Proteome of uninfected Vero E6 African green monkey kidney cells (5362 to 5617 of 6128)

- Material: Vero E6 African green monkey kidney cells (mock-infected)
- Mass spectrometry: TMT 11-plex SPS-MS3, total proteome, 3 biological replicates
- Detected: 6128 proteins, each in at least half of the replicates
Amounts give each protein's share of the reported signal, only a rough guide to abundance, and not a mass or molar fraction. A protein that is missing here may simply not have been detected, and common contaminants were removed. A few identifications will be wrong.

- SLC30A7, Solute carrier family 30 member 7 [A0A0D9S6M4]; 32 ppm
- PPP2R5C, Serine/threonine-protein phosphatase 2A 56 kDa regulatory subunit [A0A0D9RD40]; 32 ppm
- ABCA3, ATP binding cassette subfamily A member 3 [A0A0D9REA9]; 32 ppm
- ATRN, Attractin [A0A0D9RL75]; 32 ppm
- SH3BGRL3, SH3 domain-binding glutamic acid-rich-like protein [A0A0D9S850]; 32 ppm
- RAD1, RAD1 checkpoint DNA exonuclease [A0A0D9RX18]; 32 ppm
- HTRA2, HtrA serine peptidase 2 [A0A0D9RT82]; 32 ppm
- DENND4A, DENN domain containing 4A [A0A0D9RKR7]; 32 ppm
- SNX15, Sorting nexin 15 [A0A0D9R5F3]; 31 ppm
- HACE1, HECT domain and ankyrin repeat containing E3 ubiquitin protein ligase 1 [A0A0D9RQD3]; 31 ppm
- IP6K1, Kinase [A0A0D9RQ18]; 31 ppm
- DNAJC12, DnaJ heat shock protein family (Hsp40) member C12 [A0A0D9R573]; 31 ppm
- DCAF11, DDB1- and CUL4-associated factor 11 [A0A0D9RUH3]; 31 ppm
- RPS6KC1, Ribosomal protein S6 kinase C1 [A0A0D9RSM1]; 31 ppm
- WDR11, WD repeat domain 11 [A0A0D9QXD0]; 31 ppm
- RAP2C, RAP2C, member of RAS oncogene family [A0A0D9R647]; 31 ppm
- CLEC3B, C-type lectin domain family 3 member B [A0A0D9RUX4]; 31 ppm
- NCAPH2, Non-SMC condensin II complex subunit H2 [A0A0D9QXR2]; 31 ppm
- RPAP1, RNA polymerase II associated protein 1 [A0A0D9R627]; 31 ppm
- METTL16, U6 small nuclear RNA (adenine-(43)-N(6))-methyltransferase [A0A0D9RMS5]; 31 ppm
- AFF1, AF4/FMR2 family member 1 [A0A0D9QWD8]; 31 ppm
- PASK, PAS domain containing serine/threonine kinase [A0A0D9R0L2]; 31 ppm
- ACBD6, Acyl-CoA binding domain containing 6 [A0A0D9RIZ2]; 31 ppm
- MTM1, Myotubularin 1 [A0A0D9R468]; 31 ppm
- KIDINS220, Kinase D interacting substrate 220 [A0A0D9R417]; 31 ppm
- ACTR5, Actin related protein 5 [A0A0D9RN57]; 31 ppm
- PRPF40B, Pre-mRNA processing factor 40 homolog B [A0A0D9R177]; 31 ppm
- CAMKMT, Calmodulin-lysine N-methyltransferase [A0A0D9RLK2]; 31 ppm
- A0A0D9SB85, Transcription initiation factor IIA subunit 2; 31 ppm
- MAPK8, Mitogen-activated protein kinase [A0A0D9RCP6]; 31 ppm
- MRPS24, Mitochondrial ribosomal protein S24 [A0A0D9RSE8]; 31 ppm
- EDEM3, alpha-1,2-Mannosidase [A0A0D9RK77]; 31 ppm
- A0A0D9SAT8, Coiled-coil_56 domain-containing protein; 31 ppm
- GGA2, Golgi associated, gamma adaptin ear containing, ARF binding protein 2 [A0A0D9R3A9]; 31 ppm
- LSR, Lipolysis stimulated lipoprotein receptor [A0A0D9QWW9]; 31 ppm
- PHACTR2, Phosphatase and actin regulator [A0A0D9RWZ2]; 31 ppm
- KIF20A, Kinesin-like protein [A0A0D9RL98]; 31 ppm
- FAM126A, Family with sequence similarity 126 member A [A0A0D9RN98]; 31 ppm
- PAFAH2, Platelet-activating factor acetylhydrolase [A0A0D9S859]; 31 ppm
- TRDMT1, tRNA aspartic acid methyltransferase 1 [A0A0D9RJU8]; 31 ppm
- GPAT3, Glycerol-3-phosphate acyltransferase 3 [A0A0D9QWI0]; 31 ppm
- SATB2, DNA-binding protein SATB [A0A0D9RG44]; 31 ppm
- B3GAT3, Galactosylgalactosylxylosylprotein 3-beta-glucuronosyltransferase [A0A0D9R2S2]; 31 ppm
- ASAH1, N-acylsphingosine amidohydrolase 1 [A0A0D9RVZ2]; 31 ppm
- BRI3, Brain protein I3 [A0A0D9RYT6]; 31 ppm
- WBP4, WW domain binding protein 4 [A0A0D9RZ19]; 31 ppm
- RASAL2, RAS protein activator like 2 [A0A0D9RHY0]; 31 ppm
- CEP192, Centrosomal protein 192 [A0A0D9RY34]; 31 ppm
- FAM207A, Family with sequence similarity 207 member A [A0A0D9R569]; 31 ppm
- ABCB10, ATP binding cassette subfamily B member 10 [A0A0D9RE00]; 31 ppm
- TGFBRAP1, Transforming growth factor beta receptor associated protein 1 [A0A0D9RWX7]; 30 ppm
- ZNF579, Zinc finger protein 579 [A0A0D9SE63]; 30 ppm
- WDR53, WD repeat domain 53 [A0A0D9R8D6]; 30 ppm
- GABPB1, GA binding protein transcription factor subunit beta 1 [A0A0D9REY8]; 30 ppm
- EP400, E1A binding protein p400 [A0A0D9S5L6]; 30 ppm
- JADE1, Jade family PHD finger 1 [A0A0D9S0U7]; 30 ppm
- A0A0D9RGF3, Protein dpy-30 homolog; 30 ppm
- XPA, XPA, DNA damage recognition and repair factor [A0A0D9REW5]; 30 ppm
- CA12, Carbonic anhydrase 12 [A0A0D9RIT7]; 30 ppm
- BBS7, Bardet-Biedl syndrome 7 protein homolog [A0A0D9QUM7]; 30 ppm
- KIF1A, Kinesin family member 1A [A0A0D9R0V1]; 30 ppm
- RERE, Arginine-glutamic acid dipeptide repeats [A0A0D9S8Q8]; 30 ppm
- A0A0D9RR70, AAA_11 domain-containing protein; 30 ppm
- CHD6, Chromodomain helicase DNA binding protein 6 [A0A0D9RNE8]; 30 ppm
- MOCOS, Molybdenum cofactor sulfurase [A0A0D9RZA3]; 30 ppm
- BHLHE40, Basic helix-loop-helix family member e40 [A0A0D9RET7]; 30 ppm
- PFKFB3, 6-phosphofructo-2-kinase/fructose-2,6-biphosphatase 3 [A0A0D9RM54]; 30 ppm
- TRNAU1AP, tRNA selenocysteine 1 associated protein 1 [A0A0D9S809]; 30 ppm
- CDKN2AIPNL, CDKN2A interacting protein N-terminal like [A0A0D9RMB2]; 30 ppm
- CDCA7L, Cell division cycle associated 7 like [A0A0D9RN46]; 30 ppm
- TTF1, Transcription termination factor 1 [A0A0D9RQZ6]; 30 ppm
- DOP1B, DOP1 leucine zipper like protein B [A0A0D9R8I8]; 30 ppm
- MADD, MAP kinase activating death domain [A0A0D9R072]; 30 ppm
- DCAF8, DDB1 and CUL4 associated factor 8 [A0A0D9S3P9]; 30 ppm
- INTS8, Integrator complex subunit 8 [A0A0D9RJC6]; 30 ppm
- LYRM7, LYR motif containing 7 [A0A0D9RNF0]; 30 ppm
- ZC3H13, Zinc finger CCCH-type containing 13 [A0A0D9RYU7]; 30 ppm
- RIC8B, RIC8 guanine nucleotide exchange factor B [A0A0D9S2K3]; 30 ppm
- ALKBH8, AlkB homolog 8, tRNA methyltransferase [A0A0D9S2C4]; 30 ppm
- PALLD, Palladin, cytoskeletal associated protein [A0A0D9S220]; 30 ppm
- NID1, Nidogen 1 [A0A0D9RBM5]; 30 ppm
- A0A0D9RWJ9, BCAS3 domain-containing protein; 30 ppm
- MAP3K2, Mitogen-activated protein kinase kinase kinase 2 [A0A0D9RW94]; 30 ppm
- ZCCHC2, Zinc finger CCHC-type containing 2 [A0A0D9S015]; 30 ppm
- DNMBP, Dynamin binding protein [A0A0D9R043]; 30 ppm
- TMEM165, GDT1 family protein [A0A0D9QY96]; 30 ppm
- WWP1, WW domain containing E3 ubiquitin protein ligase 1 [A0A0D9RKR6]; 30 ppm
- CROCC, Ciliary rootlet coiled-coil, rootletin [A0A0D9S8G1]; 30 ppm
- MINPP1, Multiple inositol-polyphosphate phosphatase 1 [A0A0D9R3P3]; 30 ppm
- ARVCF, ARVCF delta catenin family member [A0A0D9RHR6]; 30 ppm
- MEN1, Menin 1 [A0A0D9R4W0]; 30 ppm
- MED7, Mediator of RNA polymerase II transcription subunit 7 [A0A0D9SEC7]; 29 ppm
- A0A0D9RAW2, Nascent polypeptide-associated complex subunit alpha-like UBA domain-containing protein; 29 ppm
- POP4, Ribonuclease P protein subunit p29 [A0A0D9QXU9]; 29 ppm
- PRMT9, Protein arginine methyltransferase 9 [A0A0D9S1D7]; 29 ppm
- HERC1, HECT and RLD domain containing E3 ubiquitin protein ligase family member 1 [A0A0D9RIZ5]; 29 ppm
- MTMR2, Myotubularin related protein 2 [A0A0D9S1M9]; 29 ppm
- HTRA1, HtrA serine peptidase 1 [A0A0D9QX48]; 29 ppm
- PAWR, Pro-apoptotic WT1 regulator [A0A0D9QVD5]; 29 ppm
- RALGPS2, Ral GEF with PH domain and SH3 binding motif 2 [A0A0D9RI21]; 29 ppm
- NPHP4, Nephrocystin 4 [A0A0D9S8T7]; 29 ppm
- RNF31, Ring finger protein 31 [A0A0D9RU66]; 29 ppm
- HAT1, Histone acetyltransferase type B catalytic subunit [A0A0D9RQL6]; 29 ppm
- ITSN2, Intersectin 2 [A0A0D9R7X0]; 29 ppm
- PLEKHM1, Pleckstrin homology and RUN domain containing M1 [A0A0D9QUN9]; 29 ppm
- LRSAM1, Leucine rich repeat and sterile alpha motif containing 1 [A0A0D9RMQ7]; 29 ppm
- SCFD2, Sec1 family domain containing 2 [A0A0D9QY53]; 29 ppm
- SMAP2, Small ArfGAP2 [A0A0D9S7M8]; 29 ppm
- SYNE1, Spectrin repeat containing nuclear envelope protein 1 [A0A0D9RM68]; 29 ppm
- ZNF148, Zinc finger protein 148 [A0A0D9R6J1]; 29 ppm
- MYO18A, Myosin XVIIIA [A0A0D9R3X3]; 29 ppm
- DCAF5, DDB1 and CUL4 associated factor 5 [A0A0D9RKY3]; 29 ppm
- DTX2, Deltex E3 ubiquitin ligase 2 [A0A0D9RZV0]; 29 ppm
- GNB1L, G protein subunit beta 1 like [A0A0D9RHM5]; 29 ppm
- TOM1, Target of myb1 membrane trafficking protein [A0A0D9R779]; 29 ppm
- ZBTB10, Zinc finger and BTB domain containing 10 [A0A0D9RLK3]; 29 ppm
- A0A0D9R871, CobW C-terminal domain-containing protein; 29 ppm
- PHC3, Polyhomeotic homolog 3 [A0A0D9RJS5]; 29 ppm
- MSL2, MSL complex subunit 2 [A0A0D9REP8]; 28 ppm
- RHBDF2, Rhomboid 5 homolog 2 [A0A0D9QYE1]; 28 ppm
- MEX3C, Mex-3 RNA binding family member C [A0A0D9RZS7]; 28 ppm
- ZBTB7A, Zinc finger and BTB domain containing 7A [A0A0D9REF8]; 28 ppm
- MSRA, Methionine sulfoxide reductase A [A0A0D9RWD8]; 28 ppm
- MANBA, Mannosidase beta [A0A0D9QVL6]; 28 ppm
- PLCL2, Phosphoinositide phospholipase C [A0A0D9RC42]; 28 ppm
- AGPAT5, 1-acylglycerol-3-phosphate O-acyltransferase 5 [A0A0D9RWQ5]; 28 ppm
- ZFAND2B, Zinc finger AN1-type containing 2B [A0A0D9R7A9]; 28 ppm
- IFRD2, Interferon related developmental regulator 2 [A0A0D9RP28]; 28 ppm
- LRRC20, Leucine rich repeat containing 20 [A0A0D9R7F5]; 28 ppm
- ZFYVE9, Zinc finger FYVE domain-containing protein [A0A0D9S7A3]; 28 ppm
- KPNA6, Importin subunit alpha [A0A0D9S7X9]; 28 ppm
- ZMYND11, Zinc finger MYND-type containing 11 [A0A0D9RNT0]; 28 ppm
- TPK1, Thiamine pyrophosphokinase [A0A0D9R414]; 28 ppm
- CIAO2A, FeS_assembly_P domain-containing protein [A0A0D9RJ22]; 28 ppm
- ESPL1, Extra spindle pole bodies like 1, separase [A0A0D9QZP0]; 28 ppm
- CARMIL1, Capping protein regulator and myosin 1 linker 1 [A0A0D9R674]; 28 ppm
- SH3BP5L, SH3 binding domain protein 5 like [A0A0D9R998]; 28 ppm
- GNG12, Guanine nucleotide-binding protein subunit gamma [A0A0D9S711]; 28 ppm
- CTTNBP2, Cortactin binding protein 2 [A0A0D9REJ4]; 28 ppm
- CHPF, Hexosyltransferase [A0A0D9R6I1]; 28 ppm
- RSRC2, Arginine and serine rich coiled-coil 2 [A0A0D9S4Y3]; 28 ppm
- TSR3, Probable ribosome biogenesis protein C16orf42 homolog [A0A0D9RH55]; 28 ppm
- MITF, Melanocyte inducing transcription factor [A0A0D9RGQ2]; 28 ppm
- INPPL1, Inositol polyphosphate phosphatase like 1 [A0A0D9QVX3]; 28 ppm
- MACC1, ####MET transcriptional regulator MACC1 [A0A0D9RM78]; 27 ppm
- JUND, JunD proto-oncogene, AP-1 transcription factor subunit [A0A0D9SAZ8]; 27 ppm
- JMY, Junction mediating and regulatory protein, p53 cofactor [A0A0D9RRU5]; 27 ppm
- MOS, MOS proto-oncogene, serine/threonine kinase [A0A0D9SB45]; 27 ppm
- ZCRB1, Zinc finger CCHC-type and RNA binding motif containing 1 [A0A0D9R423]; 27 ppm
- PDCD2, Programmed cell death 2 [A0A0D9RHF3]; 27 ppm
- SNRPF, Small nuclear ribonucleoprotein polypeptide F [A0A0D9S0Q8]; 27 ppm
- A0A0D9R8R2, FAM86 N-terminal domain-containing protein; 27 ppm
- ASCC2, Activating signal cointegrator 1 complex subunit 2 [A0A0D9RB61]; 27 ppm
- COMMD2, COMM domain containing 2 [A0A0D9RGH2]; 27 ppm
- PIK3R2, Phosphoinositide-3-kinase regulatory subunit 2 [A0A0D9QZB1]; 27 ppm
- MCEE, Methylmalonyl-CoA epimerase [A0A0D9RRU7]; 27 ppm
- COMMD5, COMM domain containing 5 [A0A0D9SBC3]; 27 ppm
- SRSF10, Serine and arginine rich splicing factor 10 [A0A0D9S884]; 27 ppm
- GUF1, Translation factor GUF1, mitochondrial [A0A0D9RX16]; 27 ppm
- OXA1L, OXA1L mitochondrial inner membrane protein [A0A0D9RUN6]; 27 ppm
- VEZT, Vezatin, adherens junctions transmembrane protein [A0A0D9S0N6]; 27 ppm
- QTRT2, Queuine tRNA-ribosyltransferase accessory subunit 2 [A0A0D9R3K8]; 27 ppm
- MAN2C1, Mannosidase alpha class 2C member 1 [A0A0D9RPH9]; 27 ppm
- KRT222, IF rod domain-containing protein [A0A0D9S2Z5]; 27 ppm
- CNIH4, Cornichon family AMPA receptor auxiliary protein 4 [A0A0D9RUI1]; 27 ppm
- UCK1, Uridine-cytidine kinase [A0A0D9RQU6]; 27 ppm
- GPRIN3, GPRIN family member 3 [A0A0D9S9Q4]; 27 ppm
- KAT6B, Histone acetyltransferase [A0A0D9R9L9]; 27 ppm
- TBCEL, Ubiquitin-like domain-containing protein [A0A0D9S400]; 27 ppm
- TGIF1, TGFB induced factor homeobox 1 [A0A0D9RYD5]; 27 ppm
- CENPC, Centromere protein C [A0A0D9QYT1]; 27 ppm
- DPP7, Dipeptidyl peptidase 7 [A0A0D9RVB6]; 27 ppm
- TRAF3, TNF receptor-associated factor [A0A0D9RCP3]; 27 ppm
- TRPM4, Transient receptor potential cation channel subfamily M member 4 [A0A0D9S3F1]; 26 ppm
- MITD1, Microtubule interacting and trafficking domain containing 1 [A0A0D9RXB9]; 26 ppm
- STX16, Syntaxin 16 [A0A0D9RSR3]; 26 ppm
- CDC42EP3, CDC42 effector protein 3 [A0A0D9SDM6]; 26 ppm
- PIP5K1A, Phosphatidylinositol-4-phosphate 5-kinase type 1 alpha [A0A0D9S5U5]; 26 ppm
- THNSL2, Threonine synthase like 2 [A0A0D9RV12]; 26 ppm
- MED13L, Mediator of RNA polymerase II transcription subunit 13 [A0A0D9S4B0]; 26 ppm
- TMCO6, Transmembrane and coiled-coil domains 6 [A0A0D9RJV7]; 26 ppm
- SYNC, Syncoilin, intermediate filament protein [A0A0D9S7W4]; 26 ppm
- ROS1, Tyrosine-protein kinase receptor [A0A0D9RTL6]; 26 ppm
- UBAC2, UBA domain containing 2 [A0A0D9RY52]; 26 ppm
- ZMIZ2, Zinc finger MIZ-type containing 2 [A0A0D9RT17]; 26 ppm
- DIPK2A, Divergent protein kinase domain 2A [A0A0D9RG17]; 26 ppm
- C12orf4, Chromosome 12 open reading frame 4 [A0A0D9RFC4]; 26 ppm
- AURKA, Aurora kinase A [A0A0D9RS62]; 26 ppm
- TSC1, TSC complex subunit 1 [A0A0D9RR68]; 26 ppm
- ACTR10, Actin related protein 10 [A0A0D9RPN2]; 26 ppm
- UBA7, Ubiquitin like modifier activating enzyme 7 [A0A0D9RPZ6]; 26 ppm
- SLC25A20, Solute carrier family 25 member 20 [A0A0D9RS89]; 26 ppm
- SCAP, SREBF chaperone [A0A0D9RU05]; 26 ppm
- PLSCR3, Phospholipid scramblase [A0A0D9RH67]; 26 ppm
- RAB19, RAB19, member RAS oncogene family [A0A0D9R7C1]; 26 ppm
- SECISBP2, SECIS binding protein 2 [A0A0D9R4N7]; 26 ppm
- KIFC3, Kinesin family member C3 [A0A0D9QXT0]; 26 ppm
- STXBP4, Syntaxin binding protein 4 [A0A0D9QZQ8]; 26 ppm
- FRK, Tyrosine-protein kinase [A0A0D9RT43]; 26 ppm
- SBF2, SET binding factor 2 [A0A0D9QWZ0]; 26 ppm
- SEPTIN6, Septin 6 [A0A0D9S0H0]; 26 ppm
- CDK19, Cyclin dependent kinase 19 [A0A0D9RSL3]; 26 ppm
- CCDC8, Coiled-coil domain containing 8 [A0A0D9SE39]; 26 ppm
- FTL, Ferritin [A0A0D9S334]; 26 ppm
- COQ8B, Coenzyme Q8B [A0A0D9QUJ9]; 26 ppm
- A0A0D9S0J2, Hflx-type G domain-containing protein; 26 ppm
- COG5, Component of oligomeric golgi complex 5 [A0A0D9RG46]; 26 ppm
- CEP290, Centrosomal protein 290 [A0A0D9QUX2]; 26 ppm
- LPGAT1, Lysophosphatidylglycerol acyltransferase 1 [A0A0D9RS72]; 26 ppm
- ZNF48, Zinc finger protein 48 [A0A0D9R148]; 26 ppm
- ZDHHC20, Palmitoyltransferase [A0A0D9RZN5]; 25 ppm
- DSN1, DSN1 component of MIS12 kinetochore complex [A0A0D9RC71]; 25 ppm
- TEC, Tyrosine-protein kinase [A0A0D9RX72]; 25 ppm
- FOXRED1, FAD dependent oxidoreductase domain containing 1 [A0A0D9S4I6]; 25 ppm
- COA1, Cytochrome c oxidase assembly factor 1 homolog [A0A0D9RSD3]; 25 ppm
- RFX5, Regulatory factor X5 [A0A0D9S5U0]; 25 ppm
- BACH1, BTB domain and CNC homolog 1 [A0A0D9RA25]; 25 ppm
- DPH1, 2-(3-amino-3-carboxypropyl)histidine synthase subunit 1 [A0A0D9RMY0]; 25 ppm
- OBI1, ORC ubiquitin ligase 1 [A0A0D9RYA5]; 25 ppm
- C2orf72, Chromosome 2 open reading frame 72 [A0A0D9R3A7]; 25 ppm
- ITPK1, Inositol-tetrakisphosphate 1-kinase [A0A0D9RFP0]; 25 ppm
- PMP2, Peripheral myelin protein 2 [A0A0D9RLE1]; 25 ppm
- ELF4, E74 like ETS transcription factor 4 [A0A0D9R6M8]; 25 ppm
- A0A0D9S5T5, Myosin_tail_1 domain-containing protein; 25 ppm
- RNF135, Ring finger protein 135 [A0A0D9R2D8]; 25 ppm
- C2orf76, Chromosome 2 open reading frame 76 [A0A0D9RVI7]; 25 ppm
- CEP85L, Centrosomal protein 85 like [A0A0D9RU53]; 25 ppm
- SEL1L3, SEL1L family member 3 [A0A0D9RVT4]; 25 ppm
- TAB1, TGF-beta activated kinase 1 (MAP3K7) binding protein 1 [A0A0D9R209]; 25 ppm
- L1CAM, L1 cell adhesion molecule [A0A0D9R3G8]; 25 ppm
- A0A0D9RPG8, Protein FAN; 25 ppm
- TAB2, TGF-beta activated kinase 1 (MAP3K7) binding protein 2 [A0A0D9RXB3]; 25 ppm
- IFT22, Intraflagellar transport 22 [A0A0D9RZL5]; 25 ppm
- TBC1D23, TBC1 domain family member 23 [A0A0D9R144]; 25 ppm
- STK24, Serine/threonine kinase 24 [A0A0D9RY58]; 25 ppm
- A0A0D9S9U1, Ribosomal_L7Ae domain-containing protein; 25 ppm
- PPT1, Palmitoyl-protein thioesterase 1 [A0A0D9S7N4]; 25 ppm
- CDC34, Cell division cycle 34 [A0A0D9RKS4]; 25 ppm
- CEP57, Centrosomal protein 57 [A0A0D9S1M4]; 25 ppm
- WDR13, WD repeat domain 13 [A0A0D9RLB5]; 25 ppm
- UBAC1, UBA domain containing 1 [A0A0D9RT66]; 25 ppm
- FPGS, Folylpolyglutamate synthase [A0A0D9RN01]; 25 ppm
- ZNF644, Zinc finger protein 644 [A0A0D9S6S7]; 25 ppm
- NUP160, Nucleoporin 160 [A0A0D9R0L3]; 25 ppm
- DGKE, Diacylglycerol kinase [A0A0D9QZV8]; 24 ppm
- LRCH1, Leucine rich repeats and calponin homology domain containing 1 [A0A0D9RYT7]; 24 ppm
- MIS18A, MIS18 kinetochore protein A [A0A0D9RAR5]; 24 ppm
- UNC5D, Unc-5 netrin receptor D [A0A0D9RTB2]; 24 ppm
- TMEM98, Transmembrane protein 98 [A0A0D9R218]; 24 ppm
- RHOT1, Mitochondrial Rho GTPase [A0A0D9R280]; 24 ppm
- ABAT, 4-aminobutyrate aminotransferase [A0A0D9R8N1]; 24 ppm
- TJP2, Tight junction protein 2 [A0A0D9R7W9]; 24 ppm
- MED12, Mediator complex subunit 12 [A0A0D9RG99]; 24 ppm
- NADK2, NAD kinase 2, mitochondrial [A0A0D9RWT1]; 24 ppm
- RAD51, DNA repair protein RAD51 homolog [A0A0D9R5C5]; 24 ppm
- PRR14L, Proline rich 14 like [A0A0D9R8B0]; 24 ppm